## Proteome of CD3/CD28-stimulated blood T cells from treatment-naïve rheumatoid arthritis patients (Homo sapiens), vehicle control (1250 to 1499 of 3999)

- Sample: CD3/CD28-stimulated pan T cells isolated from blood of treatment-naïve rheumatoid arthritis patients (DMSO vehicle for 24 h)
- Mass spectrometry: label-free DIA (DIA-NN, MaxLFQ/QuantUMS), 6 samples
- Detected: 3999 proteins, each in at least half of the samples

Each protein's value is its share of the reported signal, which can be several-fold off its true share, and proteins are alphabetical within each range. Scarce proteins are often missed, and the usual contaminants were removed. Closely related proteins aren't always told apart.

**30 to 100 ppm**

| symbol | protein id | protein |
| --- | --- | --- |
| ACAT1 | P24752 | Acetyl-CoA acetyltransferase, mitochondrial |
| ACSL4 | O60488 | Long-chain-fatty-acid--CoA ligase 4 |
| ACTA1 | P68133 | Actin, alpha skeletal muscle |
| ACTL6A | O96019 | Actin-like protein 6A |
| AFG3L2 | Q9Y4W6 | Mitochondrial inner membrane m-AAA protease component AFG3L2 |
| AGO2 | Q9UKV8 | Protein argonaute-2 |
| AHCYL1 | O43865 | S-adenosylhomocysteine hydrolase-like protein 1 |
| AKAP8L | Q9ULX6 | A-kinase anchor protein 8-like |
| AKR1A1 | P14550 | Aldo-keto reductase family 1 member A1 |
| ANXA4 | P09525 | Annexin A4 |
| AP1M1 | Q9BXS5 | AP-1 complex subunit mu-1 |
| AP2B1 | P63010 | AP-2 complex subunit beta |
| AP2S1 | P53680 | AP-2 complex subunit sigma |
| APOBEC3C | Q9NRW3 | DNA dC->dU-editing enzyme APOBEC-3C |
| APOBEC3G | Q9HC16 | DNA dC->dU-editing enzyme APOBEC-3G |
| APOL2 | Q9BQE5 | Apolipoprotein L2 |
| ARHGAP4 | P98171 | Rho GTPase-activating protein 4 |
| ARHGEF2 | Q92974 | Rho guanine nucleotide exchange factor 2 |
| ARL6IP1 | Q15041 | ADP-ribosylation factor-like protein 6-interacting protein 1 |
| ARPC5L | Q9BPX5 | Actin-related protein 2/3 complex subunit 5-like protein |
| ATP6V1A | P38606 | V-type proton ATPase catalytic subunit A |
| ATP6V1E1 | P36543 | V-type proton ATPase subunit E 1 |
| ATXN2L | Q8WWM7 | Ataxin-2-like protein |
| BAZ1B | Q9UIG0 | Tyrosine-protein kinase BAZ1B |
| BCL7C | Q8WUZ0 | B-cell CLL/lymphoma 7 protein family member C |
| BMS1 | Q14692 | Ribosome biogenesis protein BMS1 homolog |
| BUD31 | P41223 | Protein BUD31 homolog |
| BZW2 | Q9Y6E2 | eIF5-mimic protein 1 |
| CAB39 | Q9Y376 | Calcium-binding protein 39 |
| CARS1 | P49589 | Cysteine--tRNA ligase, cytoplasmic |
| CBFB | Q13951 | Core-binding factor subunit beta |
| CCAR1 | Q8IX12 | Cell division cycle and apoptosis regulator protein 1 |
| CCDC47 | Q96A33 | PAT complex subunit CCDC47 |
| CD2AP | Q9Y5K6 | CD2-associated protein |
| CD63 | P08962 | CD63 antigen |
| CD74 | P04233 | HLA class II histocompatibility antigen gamma chain |
| CDC5L | Q99459 | Cell division cycle 5-like protein |
| CDS2 | O95674 | Phosphatidate cytidylyltransferase 2 |
| CEBPZ | Q03701 | CCAAT/enhancer-binding protein zeta |
| CFAP20 | Q9Y6A4 | Cilia- and flagella-associated protein 20 |
| CFI | P05156 | Complement factor I |
| CHMP1B | Q7LBR1 | Charged multivesicular body protein 1b |
| CKAP5 | Q14008 | Cytoskeleton-associated protein 5 |
| CLINT1 | Q14677 | Clathrin interactor 1 |
| COLGALT1 | Q8NBJ5 | Procollagen galactosyltransferase 1 |
| COPS2 | P61201 | COP9 signalosome complex subunit 2 |
| CPOX | P36551 | Oxygen-dependent coproporphyrinogen-III oxidase, mitochondrial |
| CPT1A | P50416 | Carnitine O-palmitoyltransferase 1, liver isoform |
| CRLF3 | Q8IUI8 | Cytokine receptor-like factor 3 |
| CTCF | P49711 | Transcriptional repressor CTCF |
| CYB5R1 | Q9UHQ9 | NADH-cytochrome b5 reductase 1 |
| CYBC1 | Q9BQA9 | Cytochrome b-245 chaperone 1 |
| DAXX | Q9UER7 | Death domain-associated protein 6 |
| DCTN4 | Q9UJW0 | Dynactin subunit 4 |
| DCXR | Q7Z4W1 | L-xylulose reductase |
| DDX56 | Q9NY93 | Probable ATP-dependent RNA helicase DDX56 |
| DENR | O43583 | Density-regulated protein |
| DHX30 | Q7L2E3 | ATP-dependent RNA helicase DHX30 |
| DHX37 | Q8IY37 | Probable ATP-dependent RNA helicase DHX37 |
| DNAJB11 | Q9UBS4 | DnaJ homolog subfamily B member 11 |
| DNM1L | O00429 | Dynamin-1-like protein |
| DNTTIP2 | Q5QJE6 | Deoxynucleotidyltransferase terminal-interacting protein 2 |
| DOCK8 | Q8NF50 | Dedicator of cytokinesis protein 8 |
| DRG1 | Q9Y295 | Developmentally-regulated GTP-binding protein 1 |
| DTYMK | P23919 | Thymidylate kinase |
| DYNC1I2 | Q13409 | Cytoplasmic dynein 1 intermediate chain 2 |
| DYNC1LI1 | Q9Y6G9 | Cytoplasmic dynein 1 light intermediate chain 1 |
| EIF1B | O60739 | Eukaryotic translation initiation factor 1b |
| EIF2A | Q9BY44 | Eukaryotic translation initiation factor 2A |
| ELMO1 | Q92556 | Engulfment and cell motility protein 1 |
| ENDOD1 | O94919 | Endonuclease domain-containing 1 protein |
| EPB41 | P11171 | Protein 4.1 |
| ETFB | P38117 | Electron transfer flavoprotein subunit beta |
| EXOSC9 | Q06265 | Exosome complex component RRP45 |
| FBLN1 | P23142 | Fibulin-1 |
| FTSJ3 | Q8IY81 | pre-rRNA 2'-O-ribose RNA methyltransferase FTSJ3 |
| FXR1 | P51114 | RNA-binding protein FXR1 |
| FYN | P06241 | Tyrosine-protein kinase Fyn |
| GATAD2A | Q86YP4 | Transcriptional repressor p66-alpha |
| GFM1 | Q96RP9 | Elongation factor G, mitochondrial |
| GGCT | O75223 | Gamma-glutamylcyclotransferase |
| GIMAP7 | Q8NHV1 | GTPase IMAP family member 7 |
| GLYR1 | Q49A26 | Cytokine-like nuclear factor N-PAC |
| GMFG | O60234 | Glia maturation factor gamma |
| GMPR2 | Q9P2T1 | GMP reductase 2 |
| GNPDA1 | P46926 | Glucosamine-6-phosphate deaminase 1 |
| GRB2 | P62993 | Growth factor receptor-bound protein 2 |
| GRHPR | Q9UBQ7 | Glyoxylate reductase/hydroxypyruvate reductase |
| GRWD1 | Q9BQ67 | Glutamate-rich WD repeat-containing protein 1 |
| GSPT2 | Q8IYD1 | Eukaryotic peptide chain release factor GTP-binding subunit ERF3B |
| GZMA | P12544 | Granzyme A |
| HACD3 | Q9P035 | Very-long-chain (3R)-3-hydroxyacyl-CoA dehydratase 3 |
| HCFC1 | P51610 | Host cell factor 1 |
| HDGFL2 | Q7Z4V5 | Hepatoma-derived growth factor-related protein 2 |
| HK2 | P52789 | Hexokinase-2 |
| HPF1 | Q9NWY4 | Histone PARylation factor 1 |
| IDH1 | O75874 | Isocitrate dehydrogenase [NADP] cytoplasmic |
| IDH3G | P51553 | Isocitrate dehydrogenase [NAD] subunit gamma, mitochondrial |
| IPO4 | Q8TEX9 | Importin-4 |
| IPO5 | O00410 | Importin-5 |
| JPT2 | Q9H910 | Jupiter microtubule associated homolog 2 |
| KPNA1 | P52294 | Importin subunit alpha-5 |
| KPNA2 | P52292 | Importin subunit alpha-1 |
| KPNA3 | O00505 | Importin subunit alpha-4 |
| LCN2 | P80188 | Neutrophil gelatinase-associated lipocalin |
| LRBA | P50851 | Lipopolysaccharide-responsive and beige-like anchor protein |
| LRRC47 | Q8N1G4 | Leucine-rich repeat-containing protein 47 |
| LSM14A | Q8ND56 | Protein LSM14 homolog A |
| MAGED2 | Q9UNF1 | Melanoma-associated antigen D2 |
| MAGT1 | Q9H0U3 | Dolichyl-diphosphooligosaccharide--protein glycosyltransferase subunit MAGT1 |
| MAP2K1 | Q02750 | Dual specificity mitogen-activated protein kinase kinase 1 |
| MAP2K3 | P46734 | Dual specificity mitogen-activated protein kinase kinase 3 |
| MAPKAPK3 | Q16644 | MAP kinase-activated protein kinase 3 |
| MAPRE1 | Q15691 | Microtubule-associated protein RP/EB family member 1 |
| MESD | Q14696 | LRP chaperone MESD |
| METAP1 | P53582 | Methionine aminopeptidase 1 |
| METTL16 | Q86W50 | RNA N(6)-adenosine-methyltransferase METTL16 |
| MMP9 | P14780 | Matrix metalloproteinase-9 |
| MRPL23 | Q16540 | Large ribosomal subunit protein uL23m |
| MTHFD2 | P13995 | Bifunctional methylenetetrahydrofolate dehydrogenase/cyclohydrolase, mitochondrial |
| MYO18A | Q92614 | Unconventional myosin-XVIIIa |
| NAE1 | Q13564 | NEDD8-activating enzyme E1 regulatory subunit |
| NASP | P49321 | Nuclear autoantigenic sperm protein |
| NCBP1 | Q09161 | Nuclear cap-binding protein subunit 1 |
| NCBP2 | P52298 | Nuclear cap-binding protein subunit 2 |
| NCLN | Q969V3 | BOS complex subunit NCLN |
| NDUFA10 | O95299 | NADH dehydrogenase [ubiquinone] 1 alpha subcomplex subunit 10, mitochondrial |
| NDUFA9 | Q16795 | NADH dehydrogenase [ubiquinone] 1 alpha subcomplex subunit 9, mitochondrial |
| NDUFS1 | P28331 | NADH-ubiquinone oxidoreductase 75 kDa subunit, mitochondrial |
| NECAP2 | Q9NVZ3 | Adaptin ear-binding coat-associated protein 2 |
| NIBAN1 | Q9BZQ8 | Protein Niban 1 |
| NIP7 | Q9Y221 | 60S ribosome subunit biogenesis protein NIP7 homolog |
| NMD3 | Q96D46 | 60S ribosomal export protein NMD3 |
| NOL6 | Q9H6R4 | Nucleolar protein 6 |
| NOP14 | P78316 | Nucleolar protein 14 |
| NOP16 | Q9Y3C1 | Nucleolar protein 16 |
| NOSIP | Q9Y314 | Nitric oxide synthase-interacting protein |
| NPLOC4 | Q8TAT6 | Nuclear protein localization protein 4 homolog |
| NSF | P46459 | Vesicle-fusing ATPase |
| NUDT5 | Q9UKK9 | ADP-sugar pyrophosphatase |
| NUP188 | Q5SRE5 | Nucleoporin NUP188 |
| NUP205 | Q92621 | Nuclear pore complex protein Nup205 |
| NUP50 | Q9UKX7 | Nuclear pore complex protein Nup50 |
| OAT | P04181 | Ornithine aminotransferase, mitochondrial |
| OPA1 | O60313 | Dynamin-like GTPase OPA1, mitochondrial |
| OSBPL8 | Q9BZF1 | Oxysterol-binding protein-related protein 8 |
| OXSR1 | O95747 | Serine/threonine-protein kinase OSR1 |
| PDK3 | Q15120 | [Pyruvate dehydrogenase (acetyl-transferring)] kinase isozyme 3, mitochondrial |
| PEPD | P12955 | Xaa-Pro dipeptidase |
| PF4 | P02776 | Platelet factor 4 |
| PHAX | Q9H814 | Phosphorylated adapter RNA export protein |
| PHF5A | Q7RTV0 | PHD finger-like domain-containing protein 5A |
| PITRM1 | Q5JRX3 | Presequence protease, mitochondrial |
| PLAA | Q9Y263 | Phospholipase A-2-activating protein |
| PLP2 | Q04941 | Proteolipid protein 2 |
| PLRG1 | O43660 | Pleiotropic regulator 1 |
| PML | P29590 | Protein PML |
| PMPCA | Q10713 | Mitochondrial-processing peptidase subunit alpha |
| PNPT1 | Q8TCS8 | Polyribonucleotide nucleotidyltransferase 1, mitochondrial |
| POLR2B | P30876 | DNA-directed RNA polymerase II subunit RPB2 |
| POSTN | Q15063 | Periostin |
| PPCS | Q9HAB8 | Phosphopantothenate--cysteine ligase |
| PPID | Q08752 | Peptidyl-prolyl cis-trans isomerase D |
| PPP1R12A | O14974 | Protein phosphatase 1 regulatory subunit 12A |
| PPP2R5C | Q13362 | Serine/threonine-protein phosphatase 2A 56 kDa regulatory subunit gamma isoform |
| PPP4R2 | Q9NY27 | Serine/threonine-protein phosphatase 4 regulatory subunit 2 |
| PPP5C | P53041 | Serine/threonine-protein phosphatase 5 |
| PPWD1 | Q96BP3 | Peptidylprolyl isomerase domain and WD repeat-containing protein 1 |
| PRKAR2A | P13861 | cAMP-dependent protein kinase type II-alpha regulatory subunit |
| PRMT5 | O14744 | Protein arginine N-methyltransferase 5 |
| PRPF38A | Q8NAV1 | Pre-mRNA-splicing factor 38A |
| PRPF6 | O94906 | Pre-mRNA-processing factor 6 |
| PRPS2 | P11908 | Ribose-phosphate pyrophosphokinase 2 |
| PRPSAP2 | O60256 | Phosphoribosyl pyrophosphate synthase-associated protein 2 |
| PSMA5 | P28066 | Proteasome subunit alpha type-5 |
| PSMB5 | P28074 | Proteasome subunit beta type-5 |
| PSMB7 | Q99436 | Proteasome subunit beta type-7 |
| PSME3 | P61289 | Proteasome activator complex subunit 3 |
| PSPC1 | Q8WXF1 | Paraspeckle component 1 |
| PTBP3 | O95758 | Polypyrimidine tract-binding protein 3 |
| PTPN7 | P35236 | Tyrosine-protein phosphatase non-receptor type 7 |
| PYCR2 | Q96C36 | Pyrroline-5-carboxylate reductase 2 |
| PYM1 | Q9BRP8 | Partner of Y14 and mago |
| QDPR | P09417 | Dihydropteridine reductase |
| RAB11FIP1 | Q6WKZ4 | Rab11 family-interacting protein 1 |
| RAB27A | P51159 | Ras-related protein Rab-27A |
| RAB35 | Q15286 | Ras-related protein Rab-35 |
| RAVER1 | Q8IY67 | Ribonucleoprotein PTB-binding 1 |
| RBBP4 | Q09028 | Histone-binding protein RBBP4 |
| RBM12 | Q9NTZ6 | RNA-binding protein 12 |
| RDH11 | Q8TC12 | Retinol dehydrogenase 11 |
| RDH14 | Q9HBH5 | Retinol dehydrogenase 14 |
| RDX | P35241 | Radixin |
| RHOH | Q15669 | Rho-related GTP-binding protein RhoH |
| RO60 | P10155 | RNA-binding protein RO60 |
| RPIA | P49247 | Ribose-5-phosphate isomerase |
| RPLP2 | P05387 | Large ribosomal subunit protein P2 |
| RPRD1B | Q9NQG5 | Regulation of nuclear pre-mRNA domain-containing protein 1B |
| RRM1 | P23921 | Ribonucleoside-diphosphate reductase large subunit |
| RRP1 | P56182 | Ribosomal RNA processing protein 1 homolog A |
| RRP12 | Q5JTH9 | RRP12-like protein |
| RRP1B | Q14684 | Ribosomal RNA processing protein 1 homolog B |
| RTF1 | Q92541 | RNA polymerase-associated protein RTF1 homolog |
| SAE1 | Q9UBE0 | SUMO-activating enzyme subunit 1 |
| SAR1A | Q9NR31 | Small COPII coat GTPase SAR1A |
| SART1 | O43290 | U4/U6.U5 tri-snRNP-associated protein 1 |
| SCFD1 | Q8WVM8 | Sec1 family domain-containing protein 1 |
| SEC13 | P55735 | Protein SEC13 homolog |
| SEC62 | Q99442 | Translocation protein SEC62 |
| SERPINF1 | P36955 | Pigment epithelium-derived factor |
| SLC2A1 | P11166 | Solute carrier family 2, facilitated glucose transporter member 1 |
| SMARCA4 | P51532 | SWI/SNF-related matrix-associated actin-dependent regulator of chromatin subfamily A member 4 |
| SNX5 | Q9Y5X3 | Sorting nexin-5 |
| SPCS1 | Q9Y6A9 | Signal peptidase complex subunit 1 |
| SRP9 | P49458 | Signal recognition particle 9 kDa protein |
| SRPK1 | Q96SB4 | SRSF protein kinase 1 |
| SRSF11 | Q05519 | Serine/arginine-rich splicing factor 11 |
| STAG2 | Q8N3U4 | Cohesin subunit SA-2 |
| STK26 | Q9P289 | Serine/threonine-protein kinase 26 |
| STK39 | Q9UEW8 | STE20/SPS1-related proline-alanine-rich protein kinase |
| STRAP | Q9Y3F4 | Serine-threonine kinase receptor-associated protein |
| SUCLG2 | Q96I99 | Succinate--CoA ligase [GDP-forming] subunit beta, mitochondrial |
| SUPT5H | O00267 | Transcription elongation factor SPT5 |
| TBXAS1 | P24557 | Thromboxane-A synthase |
| TGFB1 | P01137 | Transforming growth factor beta-1 proprotein |
| THYN1 | Q9P016 | Thymocyte nuclear protein 1 |
| TM9SF2 | Q99805 | Transmembrane 9 superfamily member 2 |
| TMBIM1 | Q969X1 | Protein lifeguard 3 |
| TMX4 | Q9H1E5 | Thioredoxin-related transmembrane protein 4 |
| TP53RK | Q96S44 | EKC/KEOPS complex subunit TP53RK |
| TRMT10C | Q7L0Y3 | tRNA methyltransferase 10 homolog C |
| TRMT6 | Q9UJA5 | tRNA (adenine(58)-N(1))-methyltransferase non-catalytic subunit TRM6 |
| TSN | Q15631 | Translin |
| TXLNA | P40222 | Alpha-taxilin |
| TXNRD1 | Q16881 | Thioredoxin reductase 1, cytoplasmic |
| UBA3 | Q8TBC4 | NEDD8-activating enzyme E1 catalytic subunit |
| UBLCP1 | Q8WVY7 | Ubiquitin-like domain-containing CTD phosphatase 1 |
| UQCRC1 | P31930 | Cytochrome b-c1 complex subunit 1, mitochondrial |
| USO1 | O60763 | General vesicular transport factor p115 |
| USP4 | Q13107 | Ubiquitin carboxyl-terminal hydrolase 4 |
| VAV1 | P15498 | Proto-oncogene vav |
| VPS11 | Q9H270 | Vacuolar protein sorting-associated protein 11 homolog |
| VPS26A | O75436 | Vacuolar protein sorting-associated protein 26A |
| VRK1 | Q99986 | Serine/threonine-protein kinase VRK1 |
| WDR36 | Q8NI36 | WD repeat-containing protein 36 |
| XPNPEP1 | Q9NQW7 | Xaa-Pro aminopeptidase 1 |
| YY1 | P25490 | Transcriptional repressor protein YY1 |
| ZC3H15 | Q8WU90 | Zinc finger CCCH domain-containing protein 15 |
| ZFR | Q96KR1 | Zinc finger RNA-binding protein |
| ZNF593 | O00488 | Zinc finger protein 593 |